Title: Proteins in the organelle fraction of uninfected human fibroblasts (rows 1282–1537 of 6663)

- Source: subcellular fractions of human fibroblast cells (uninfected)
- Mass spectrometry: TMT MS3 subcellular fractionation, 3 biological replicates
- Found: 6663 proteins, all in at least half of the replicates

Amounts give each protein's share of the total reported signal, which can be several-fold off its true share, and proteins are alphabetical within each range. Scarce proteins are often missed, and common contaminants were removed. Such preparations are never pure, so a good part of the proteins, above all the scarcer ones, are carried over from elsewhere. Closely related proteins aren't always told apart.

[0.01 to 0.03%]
- AAK1
- ABHD12
- ACAA1
- ACO1
- AFAP1
- AFG2A
- ALDOC
- ANXA11
- AP2S1
- AP3M1
- APOOL
- ARF1
- ARFGEF2
- ARHGAP29
- ARHGAP5
- ARHGEF7
- ARMCX3
- ARSB
- ASPM
- ATIC
- ATP6V0D1
- ATP6V1B2
- B4GALT4
- BAG2
- BICC1
- BIRC6
- BOD1L1
- BSG
- BZW2
- C17orf75
- CCNB1
- CD2AP
- CD59
- CD9
- CD99
- CDC27
- CDC37
- CDC42
- CDC5L
- CLINT1
- CLUH
- CNOT3
- CNTNAP1
- COG1
- COG2
- COPG2
- COX5A
- CPXM2
- CRAT
- CTNNA2
- CTSL
- CTTN
- CUL1
- CUL5
- CYRIB
- DBN1
- DDX20
- DICER1
- DIP2B
- DLG1
- DNAJB1
- DNAJC2
- DSTN
- DTX3L
- DYNC1LI2
- ECH1
- ECHDC1
- ECM1
- EDC3
- EEFSEC
- EHBP1
- EIF2B1
- EIF3K
- ELP1
- EML1
- ERAL1
- ERLEC1
- EXOSC10
- EXTL3
- F3
- FAM114A1
- FAM114A2
- FAM91A1
- FCHO2
- FDXR
- FECH
- FKBP4
- FMC1
- GALNT1
- GATD3
- GFPT1
- GK
- GNA13
- GNG12
- GNPAT
- GOLM1
- GPX8
- GYG1
- H6PD
- HNRNPH1
- HOOK3
- HSPA13
- HSPA14
- IFI16
- IL6ST
- ITCH
- ITGA11
- ITGB5
- JAG1
- KANK2
- KIDINS220
- KIF15
- KIF1B
- KIF4A
- KLC1
- LAMP1
- LAP3
- LARP4B
- LPP
- M6PR
- MAP3K20
- MCCC2
- MCM2
- MCM3
- MCM7
- MFGE8
- MINPP1
- MRPL11
- MRPL24
- MRPL37
- MRPL45
- MRPL47
- MRPS31
- MRPS7
- MRPS9
- MT-CO2
- MTREX
- MYH14
- NAP1L1
- NAPG
- NCAPH
- NCOR2
- NCSTN
- NDUFA10
- NDUFS2
- NDUFS3
- NFXL1
- NMD3
- NPC1
- NT5DC3
- NUMB
- NUP133
- NUP153
- OGT
- OXCT1
- PACS1
- PAICS
- PAM
- PBXIP1
- PCYOX1
- PDGFRA
- PDS5B
- PEX14
- PFKM
- PGD
- PGRMC1
- PHLDB2
- PKD2
- POFUT2
- POGLUT1
- POLR2B
- PPFIA1
- PRPF6
- PRRC1
- PTPN11
- PTPN14
- PURA
- RAB13
- RAB21
- RAB23
- RAB35
- RAB3GAP1
- RAB5B
- RABGAP1
- RALA
- RAP1B
- RAPH1
- RARS2
- RASA4
- RB1
- RCN3
- RHOT2
- RIF1
- RPL35
- RPL38
- RPLP1
- RPS27
- RPS4Y1
- RUFY1
- SBF1
- SCCPDH
- SCFD2
- SCPEP1
- SCUBE3
- SEL1L
- SEMA3C
- SFRP1
- SLAIN2
- SLC16A3
- SLC25A11
- SLC25A31
- SNX29
- SNX4
- SNX5
- SNX8
- SPCS2
- SRGAP1
- SRP14
- SRPK1
- SRPK2
- SSBP1
- SSR1
- STAM
- STAM2
- STAT3
- STOML2
- STX4
- STX7
- SUPV3L1
- TACC1
- TARS1
- TCOF1
- TFAM
- TGFBI
- TK1
- TMX1
- TNRC6A
- TOMM34
- TOP1
- TPX2
- TRIM56
- TRPV2
- TSFM
- UBA6
- UQCRB
- USP47
- USP5
- USP7
- UTP20
- VPS26A
- WASF2
- WNK1
- XRN2
- YLPM1
- ZC2HC1A
- ZNFX1